# Transmembrane protein (TGGT1_219810) in Toxoplasma gondii

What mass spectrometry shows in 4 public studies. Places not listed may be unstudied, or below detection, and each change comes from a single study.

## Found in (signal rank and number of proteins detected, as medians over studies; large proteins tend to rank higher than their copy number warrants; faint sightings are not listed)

tachyzoites: rank 1400 of 4800 (2 studies, 1200 to 1700)
cultured cells: rank 1300 of 2600 (1 study)

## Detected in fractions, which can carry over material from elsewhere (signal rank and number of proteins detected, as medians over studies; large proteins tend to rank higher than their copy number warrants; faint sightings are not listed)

tachyzoites, vesicle-depleted supernatant: rank 100 of 510 (1 study)
tachyzoites, secreted proteins: rank 150 of 610 (1 study)